== AMP nucleosidase (ZMO1679), Zymomonas mobilis ==

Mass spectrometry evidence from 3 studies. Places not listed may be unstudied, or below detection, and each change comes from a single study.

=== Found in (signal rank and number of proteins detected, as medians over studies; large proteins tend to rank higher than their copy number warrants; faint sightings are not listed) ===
* cultured cells [no. 970 of 1500 (2 studies, 900 to 1000)]

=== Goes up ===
* 100% hydrolysate vs minimal medium, in Zymomonas mobilis ZM4 cultures grown anaerobically: 4.5× (n=3)
* 0.1 M isobutanol vs untreated minimal medium, in Zymomonas mobilis ZM4 cultures grown anaerobically: 1.5× (n=4)
* 0.15 M isobutanol vs untreated minimal medium, in Zymomonas mobilis ZM4 cultures grown anaerobically: 2.2× (n=4)

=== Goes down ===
* cellobiose-adapted growth vs glucose growth, in cell pellets of Zymomonas mobilis ZM4 expressing Caulobacter crescentus glycosyl hydrolase GH3: 1.9× (n=3)